Streptavidin pull-down from testicular germ cells of vehicle-injected TESMIN-BioID2 mice

Tesmin knockout mice carry a transgene for TESMIN fused to the biotin ligase BioID2, which restores their fertility. The fused ligase can biotinylate nearby proteins using the biotin normally present in tissue. These mice and wild-type controls received vehicle injections for three days. Biotinylated proteins from their testicular germ cells were then captured with streptavidin.

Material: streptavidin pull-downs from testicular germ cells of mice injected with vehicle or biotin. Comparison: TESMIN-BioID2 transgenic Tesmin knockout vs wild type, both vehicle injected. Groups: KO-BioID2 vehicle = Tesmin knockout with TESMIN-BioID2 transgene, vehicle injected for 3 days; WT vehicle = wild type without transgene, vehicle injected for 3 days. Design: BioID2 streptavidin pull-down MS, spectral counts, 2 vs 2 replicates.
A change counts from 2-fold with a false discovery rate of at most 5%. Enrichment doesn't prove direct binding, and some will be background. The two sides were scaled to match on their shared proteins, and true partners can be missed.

Of 207 proteins compared, 5 were enriched.

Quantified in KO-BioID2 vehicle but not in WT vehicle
Gene name,Name,Replicates detected
Mybl1,Myb-related protein A,2/2
Lin9,Protein lin-9 homolog,2/2
Tesmin,Tesmin,2/2
Dvl2,"Dishevelled 2, dsh homolog (Drosophila)",2/2
1700102P08Rik,Uncharacterized protein C3orf62 homolog,2/2

Even without added biotin, MYBL1 and LIN9 of the MYBL1–MuvB complex were recovered with the bait, as were DVL2 and the uncharacterized C3orf62 homolog. DVL2 is commonly found as background in proximity-labelling studies, so its link to TESMIN is uncertain.